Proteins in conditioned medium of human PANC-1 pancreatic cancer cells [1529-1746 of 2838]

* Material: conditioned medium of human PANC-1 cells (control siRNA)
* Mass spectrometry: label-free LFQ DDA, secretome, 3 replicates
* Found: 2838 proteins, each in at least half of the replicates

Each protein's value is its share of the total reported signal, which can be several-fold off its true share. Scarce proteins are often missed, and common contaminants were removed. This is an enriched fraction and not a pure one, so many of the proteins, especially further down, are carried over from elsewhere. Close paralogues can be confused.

| symbol | description | abundance (ppm) |
| --- | --- | --- |
| TIMM13 | Mitochondrial import inner membrane translocase subunit Tim13 | 38 |
| PODXL | Podocalyxin | 38 |
| GCSH | Glycine cleavage system H protein, mitochondrial | 38 |
| UXS1 | UDP-glucuronic acid decarboxylase 1 | 38 |
| CKAP4 | Cytoskeleton-associated protein 4 | 38 |
| IPO11 | Importin-11 | 38 |
| KPNA6/KPNA5 | Importin subunit alpha-7 | 38 |
| GIPC1 | PDZ domain-containing protein GIPC1 | 38 |
| FST | Follistatin | 38 |
| RPL27A | Large ribosomal subunit protein uL15 | 38 |
| COPZ1 | Coatomer subunit zeta-1 | 38 |
| CPD | Carboxypeptidase D | 38 |
| EIF4E | Eukaryotic translation initiation factor 4E | 38 |
| SIAE | Sialate O-acetylesterase | 38 |
| DLG1 | Disks large homolog 1 | 38 |
| SCG2 | Secretogranin-2 | 38 |
| SCPEP1 | Retinoid-inducible serine carboxypeptidase | 38 |
| PADI2 | Protein-arginine deiminase type-2 | 38 |
| DAP | Death-associated protein 1 | 38 |
| PIK3IP1 | Phosphoinositide-3-kinase-interacting protein 1 | 38 |
| NDRG3 | Protein NDRG3 | 37 |
| ARID1A | AT-rich interactive domain-containing protein 1A | 37 |
| APPL1 | DCC-interacting protein 13-alpha | 37 |
| TRIP12 | E3 ubiquitin-protein ligase TRIP12 | 37 |
| RPL10 | Large ribosomal subunit protein uL16 | 37 |
| FNTA | Protein farnesyltransferase/geranylgeranyltransferase type-1 subunit alpha | 37 |
| RGMB | Repulsive guidance molecule B | 37 |
| DIP2B | Disco-interacting protein 2 homolog B | 37 |
| LEO1 | RNA polymerase-associated protein LEO1 | 37 |
| YBX3 | Y-box-binding protein 3 | 37 |
| UACA | Uveal autoantigen with coiled-coil domains and ankyrin repeats | 37 |
| PCYT2 | Ethanolamine-phosphate cytidylyltransferase | 36 |
| CPSF1 | Cleavage and polyadenylation specificity factor subunit 1 | 36 |
| TRA2B | Transformer-2 protein homolog beta | 36 |
| LTBP2 | Latent-transforming growth factor beta-binding protein 2 | 36 |
| WDR82 | WD repeat-containing protein 82 | 36 |
| TSG101 | Tumor susceptibility gene 101 protein | 36 |
| XYLT2 | Xylosyltransferase 2 | 36 |
| MAP7D1 | MAP7 domain-containing protein 1 | 36 |
| HAPLN3 | Hyaluronan and proteoglycan link protein 3 | 36 |
| STRN3 | Striatin-3 | 36 |
| ECPAS | Proteasome adapter and scaffold protein ECM29 | 36 |
| TUBB6 | Tubulin beta-6 chain | 36 |
| PSMG1 | Proteasome assembly chaperone 1 | 36 |
| CAD | Multifunctional protein CAD | 36 |
| ROCK2 | Rho-associated protein kinase 2 | 36 |
| MYL1/MYL3 | Myosin light chain 1/3, skeletal muscle isoform | 36 |
| ADAR | Double-stranded RNA-specific adenosine deaminase | 36 |
| ASNS | Asparagine synthetase [glutamine-hydrolyzing] | 35 |
| GLRX | Glutaredoxin-1 | 35 |
| LUZP1 | Leucine zipper protein 1 | 35 |
| CHCHD4 | Mitochondrial intermembrane space import and assembly protein 40 | 35 |
| ECHS1 | Enoyl-CoA hydratase, mitochondrial | 35 |
| GMPR2 | GMP reductase 2 | 35 |
| BPNT2 | Golgi-resident adenosine 3',5'-bisphosphate 3'-phosphatase | 35 |
| CRYZL1 | Quinone oxidoreductase-like protein 1 | 35 |
| PRMT3 | Protein arginine N-methyltransferase 3 | 35 |
| MSRA | Mitochondrial peptide methionine sulfoxide reductase | 35 |
| CA13 | Carbonic anhydrase 13 | 35 |
| ARRB1 | Beta-arrestin-1 | 35 |
| CX3CL1 | Fractalkine | 35 |
| WNK1 | Serine/threonine-protein kinase WNK1 | 35 |
| OXSR1 | Serine/threonine-protein kinase OSR1 | 35 |
| MBTPS1 | Membrane-bound transcription factor site-1 protease | 35 |
| FAM107B | Protein FAM107B | 35 |
| C5orf22 | UPF0489 protein C5orf22 | 35 |
| TIMM8A | Mitochondrial import inner membrane translocase subunit Tim8 A | 35 |
| OGFOD1 | Prolyl 3-hydroxylase OGFOD1 | 35 |
| RPL23 | Large ribosomal subunit protein uL14 | 35 |
| GORASP2 | Golgi reassembly-stacking protein 2 | 35 |
| PPWD1 | Peptidylprolyl isomerase domain and WD repeat-containing protein 1 | 34 |
| TRIP11 | Thyroid receptor-interacting protein 11 | 34 |
| ROCK1 | Rho-associated protein kinase 1 | 34 |
| PDE12 | 2',5'-phosphodiesterase 12 | 34 |
| UFD1 | Ubiquitin recognition factor in ER-associated degradation protein 1 | 34 |
| PPP6R1 | Serine/threonine-protein phosphatase 6 regulatory subunit 1 | 34 |
| GET3 | ATPase GET3 | 34 |
| ATXN10 | Ataxin-10 | 34 |
| GTF2F2 | General transcription factor IIF subunit 2 | 34 |
| ATG5 | Autophagy protein 5 | 34 |
| DHPS | Deoxyhypusine synthase | 34 |
| SLC1A5 | Neutral amino acid transporter B(0) | 34 |
| UBE2O | (E3-independent) E2 ubiquitin-conjugating enzyme | 34 |
| NUP98 | Nuclear pore complex protein Nup98-Nup96 | 34 |
| FURIN | Furin | 34 |
| GNE | Bifunctional UDP-N-acetylglucosamine 2-epimerase/N-acetylmannosamine kinase | 33 |
| SHMT1 | Serine hydroxymethyltransferase, cytosolic | 33 |
| CBFB | Core-binding factor subunit beta | 33 |
| NIT1 | Deaminated glutathione amidase | 33 |
| PHAX | Phosphorylated adapter RNA export protein | 33 |
| RAB5C | Ras-related protein Rab-5C | 33 |
| PABPN1 | Polyadenylate-binding protein 2 | 33 |
| DYNC1LI2 | Cytoplasmic dynein 1 light intermediate chain 2 | 33 |
| CTBP1 | C-terminal-binding protein 1 | 33 |
| FAM114A2 | Protein FAM114A2 | 33 |
| CPSF6 | Cleavage and polyadenylation specificity factor subunit 6 | 33 |
| SNAP23 | Synaptosomal-associated protein 23 | 33 |
| TRIR | Telomerase RNA component interacting RNase | 33 |
| TCEAL3/TCEAL5/TCEAL6 | Transcription elongation factor A protein-like 3 | 33 |
| SCAMP3 | Secretory carrier-associated membrane protein 3 | 33 |
| DYNLT1 | Dynein light chain Tctex-type 1 | 33 |
| GNG12 | Guanine nucleotide-binding protein G(I)/G(S)/G(O) subunit gamma-12 | 33 |
| NCK1 | SH2/SH3 adapter protein NCK1 | 33 |
| NUP153 | Nuclear pore complex protein Nup153 | 33 |
| RRM1 | Ribonucleoside-diphosphate reductase large subunit | 33 |
| LNPEP | Leucyl-cystinyl aminopeptidase | 33 |
| NLE1 | Notchless protein homolog 1 | 32 |
| UBA5 | Ubiquitin-like modifier-activating enzyme 5 | 32 |
| DNPH1 | 5-hydroxymethyl-dUMP N-hydrolase | 32 |
| ISG20 | Interferon-stimulated gene 20 kDa protein | 32 |
| KEAP1 | Kelch-like ECH-associated protein 1 | 32 |
| REPS1 | RalBP1-associated Eps domain-containing protein 1 | 32 |
| CSTF3 | Cleavage stimulation factor subunit 3 | 32 |
| CCDC88A | Girdin | 32 |
| B3GAT3 | Galactosylgalactosylxylosylprotein 3-beta-glucuronosyltransferase 3 | 32 |
| DDX46 | Probable ATP-dependent RNA helicase DDX46 | 32 |
| KYAT3 | Kynurenine--oxoglutarate transaminase 3 | 32 |
| NUP50 | Nuclear pore complex protein Nup50 | 32 |
| ITPA | Inosine triphosphate pyrophosphatase | 32 |
| RPL34 | Large ribosomal subunit protein eL34 | 32 |
| GBF1 | Golgi-specific brefeldin A-resistance guanine nucleotide exchange factor 1 | 32 |
| ERVK3-1 | Endogenous retrovirus group K3 member 1 | 32 |
| ACP1 | Low molecular weight phosphotyrosine protein phosphatase | 31 |
| BCLAF1 | Bcl-2-associated transcription factor 1 | 31 |
| SPATS2L | SPATS2-like protein | 31 |
| RPL37A | Large ribosomal subunit protein eL43 | 31 |
| FXR1 | RNA-binding protein FXR1 | 31 |
| BAIAP2 | BAR/IMD domain-containing adapter protein 2 | 31 |
| STAM2 | Signal transducing adapter molecule 2 | 31 |
| AAMP | Angio-associated migratory cell protein | 31 |
| RUFY1 | RUN and FYVE domain-containing protein 1 | 31 |
| CUL4A | Cullin-4A | 31 |
| ARPC5L | Actin-related protein 2/3 complex subunit 5-like protein | 31 |
| SGCE | Epsilon-sarcoglycan | 31 |
| GFM2 | Ribosome-releasing factor 2, mitochondrial | 31 |
| SMAP1 | Stromal membrane-associated protein 1 | 31 |
| CHMP5 | Charged multivesicular body protein 5 | 31 |
| PTPN23 | Tyrosine-protein phosphatase non-receptor type 23 | 31 |
| AIMP2 | Aminoacyl tRNA synthase complex-interacting multifunctional protein 2 | 31 |
| COMMD8 | COMM domain-containing protein 8 | 31 |
| TACC3 | Transforming acidic coiled-coil-containing protein 3 | 31 |
| VPS37B | Vacuolar protein sorting-associated protein 37B | 31 |
| NECAP2 | Adaptin ear-binding coat-associated protein 2 | 31 |
| TNFRSF21 | Tumor necrosis factor receptor superfamily member 21 | 31 |
| POFUT1 | GDP-fucose protein O-fucosyltransferase 1 | 30 |
| SNCA | Alpha-synuclein | 30 |
| SMYD5 | Protein-lysine N-trimethyltransferase SMYD5 | 30 |
| BSDC1 | BSD domain-containing protein 1 | 30 |
| BRK1 | Protein BRICK1 | 30 |
| LRP1 | Prolow-density lipoprotein receptor-related protein 1 | 30 |
| RPS27/RPS27L | Small ribosomal subunit protein eS27 | 30 |
| DTD1 | D-aminoacyl-tRNA deacylase 1 | 30 |
| NAPG | Gamma-soluble NSF attachment protein | 30 |
| FGFR1 | Fibroblast growth factor receptor 1 | 30 |
| MESD | LRP chaperone MESD | 30 |
| SAAL1 | Protein SAAL1 | 30 |
| ENTPD6 | Ectonucleoside triphosphate diphosphohydrolase 6 | 30 |
| ZRANB2 | Zinc finger Ran-binding domain-containing protein 2 | 30 |
| PNPT1 | Polyribonucleotide nucleotidyltransferase 1, mitochondrial | 30 |
| CCDC50 | Coiled-coil domain-containing protein 50 | 30 |
| PSME4 | Proteasome activator complex subunit 4 | 30 |
| KCT2 | Keratinocyte-associated transmembrane protein 2 | 30 |
| UNC45A | Protein unc-45 homolog A | 30 |
| MIEN1 | Migration and invasion enhancer 1 | 30 |
| GCC2 | GRIP and coiled-coil domain-containing protein 2 | 30 |
| AKAP8L | A-kinase anchor protein 8-like | 30 |
| PPFIBP1 | Liprin-beta-1 | 30 |
| CSNK2B | Casein kinase II subunit beta | 30 |
| ITSN1 | Intersectin-1 | 29 |
| CS | Citrate synthase, mitochondrial | 29 |
| SLC38A10 | Solute carrier family 38 member 10 | 29 |
| DDX23 | Probable ATP-dependent RNA helicase DDX23 | 29 |
| CBL | E3 ubiquitin-protein ligase CBL | 29 |
| P4HA2 | Prolyl 4-hydroxylase subunit alpha-2 | 29 |
| MCM5 | DNA replication licensing factor MCM5 | 29 |
| DRG1 | Developmentally-regulated GTP-binding protein 1 | 29 |
| ANG | Angiogenin | 29 |
| SNRPA1 | U2 small nuclear ribonucleoprotein A' | 29 |
| CPE | Carboxypeptidase E | 29 |
| TSC22D2 | TSC22 domain family protein 2 | 29 |
| DR1 | Protein Dr1 | 29 |
| NENF | Neudesin | 29 |
| HS1BP3 | HCLS1-binding protein 3 | 29 |
| NCBP1 | Nuclear cap-binding protein subunit 1 | 29 |
| UEVLD | Ubiquitin-conjugating enzyme E2 variant 3 | 28 |
| TIGAR | Fructose-2,6-bisphosphatase TIGAR | 28 |
| SKIC8 | Superkiller complex protein 8 | 28 |
| GIGYF2 | GRB10-interacting GYF protein 2 | 28 |
| IFIT3 | Interferon-induced protein with tetratricopeptide repeats 3 | 28 |
| SECTM1 | Secreted and transmembrane protein 1 | 28 |
| ZNRD2 | Protein ZNRD2 | 28 |
| RAB2A | Ras-related protein Rab-2A | 28 |
| CUTC | Copper homeostasis protein cutC homolog | 28 |
| P4HA1 | Prolyl 4-hydroxylase subunit alpha-1 | 28 |
| EXT1 | Exostosin-1 | 28 |
| DUSP3 | Dual specificity protein phosphatase 3 | 28 |
| GNPDA2 | Glucosamine-6-phosphate deaminase 2 | 28 |
| LIN7C | Protein lin-7 homolog C | 28 |
| FTO | Alpha-ketoglutarate-dependent dioxygenase FTO | 28 |
| USP9X | Ubiquitin carboxyl-terminal hydrolase 9X | 28 |
| MCM4 | DNA replication licensing factor MCM4 | 28 |
| TP53I3 | Quinone oxidoreductase PIG3 | 27 |
| NEDD4 | E3 ubiquitin-protein ligase NEDD4 | 27 |
| GGA1 | ADP-ribosylation factor-binding protein GGA1 | 27 |
| SNRPN/SNRPB | Small nuclear ribonucleoprotein-associated protein N | 27 |
| SF3B6 | Splicing factor 3B subunit 6 | 27 |
| PPP4R3A | Serine/threonine-protein phosphatase 4 regulatory subunit 3A | 27 |
| RELA | Transcription factor p65 | 27 |
| CD276 | CD276 antigen | 27 |
| HDDC2 | 5'-deoxynucleotidase HDDC2 | 27 |
| LSM12 | Protein LSM12 | 27 |
| B4GALT4 | Beta-1,4-galactosyltransferase 4 | 27 |
| GID8 | Glucose-induced degradation protein 8 homolog | 27 |
| TOP2A | DNA topoisomerase 2-alpha | 27 |
| DOHH | Deoxyhypusine hydroxylase | 27 |
| ADISSP | Adipose-secreted signaling protein | 27 |
| POLE3 | DNA polymerase epsilon subunit 3 | 27 |
| KDM1A | Lysine-specific histone demethylase 1A | 27 |